**AT5G35970 protein (At5g35970) in Arabidopsis thaliana**

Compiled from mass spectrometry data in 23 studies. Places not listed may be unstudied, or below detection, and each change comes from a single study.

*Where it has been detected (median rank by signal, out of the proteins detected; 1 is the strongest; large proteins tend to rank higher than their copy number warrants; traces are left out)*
leaf [rank 950 of 3000 (6 studies, 680 to 2200)]
shoot [rank 1600 of 4800 (2 studies, 760 to 2300)]
whole plant [rank 1600 of 4600 (3 studies, 1200 to 3200)]
seedling [rank 1900 of 5400 (7 studies, 360 to 2600)]
rosette [rank 1900 of 4600 (2 studies, 1800 to 1900)]

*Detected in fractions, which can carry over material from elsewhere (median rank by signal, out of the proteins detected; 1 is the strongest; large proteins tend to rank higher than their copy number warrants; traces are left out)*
leaf, cell wall [rank 190 of 2300 (1 study)]

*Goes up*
clpc1 mutant vs wild type [seedlings of Arabidopsis thaliana Col-0]: 1.5× (n=3)
72 h white light vs 0 h (etiolated) [whole seedlings of Arabidopsis thaliana Col-0 grown 3 days in the dark]: 4.7× (n=3)
96 h white light vs 0 h (etiolated) [whole seedlings of Arabidopsis thaliana Col-0 grown 3 days in the dark]: 6.4× (n=3)

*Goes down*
combined high light and chilling stress (72 h) vs control conditions, in Col-0 [rosette leaves of Arabidopsis thaliana Col-0 plants]: 1.6× (n=3)
pNHP1 line vs wild type [leaves of 28-day-old Arabidopsis thaliana plants]: 1.7× (n=3)
pNHP2 line vs wild type [leaves of 28-day-old Arabidopsis thaliana plants]: 1.8× (n=3)
8 h high light vs normal light [leaves of 5-week-old Arabidopsis thaliana Col-0 plants]: 1.6× (n=4)
150 mM NaCl for 2 days vs untreated, in Col-0 [seedlings of Arabidopsis thaliana Col-0]: 5.4× (n=3)
150 mM NaCl for 2 days vs untreated, in bes1-D [seedlings of Arabidopsis thaliana bes1-D mutant]: 3.5× (n=3)
nitrogen starvation vs control with nitrogen [Arabidopsis thaliana Col-0 plants]: quantified only in control (n=4)
carbon starvation vs control with carbon, in atg5 knockout [Arabidopsis thaliana plants]: 2.8× (n=4)
carbon starvation vs control with carbon, in atg7 knockout [Arabidopsis thaliana plants]: 6.7× (n=4)
carbon starvation vs control with carbon, in atg8 nine-gene mutant [Arabidopsis thaliana plants]: 2.6× (n=4)

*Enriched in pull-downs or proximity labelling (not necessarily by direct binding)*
AtGRP7 RNA bait pull-down vs empty beads [AtGRP7 RNA-bait pull-downs from nuclear protein extract of Arabidopsis thaliana seedlings vs empty-bead pull-downs from nuclear protein extract of Arabidopsis thaliana seedlings]: 2.5× (n=4)